# MRPL44 (Mitochondrial ribosomal protein L44), Chlorocebus sabaeus

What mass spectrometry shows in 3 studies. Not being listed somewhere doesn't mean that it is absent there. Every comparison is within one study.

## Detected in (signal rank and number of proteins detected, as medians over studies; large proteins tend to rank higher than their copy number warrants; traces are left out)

COS-7 cells [no. 3400 of 7900 (1 study)]
Vero E6 cells (Chlorocebus sabaeus with Severe acute respiratory syndrome coronavirus 2) [no. 3000 of 5300 (2 studies, 2200 to 3700)]
Vero E6 cells [no. 3700 of 6100 (1 study)]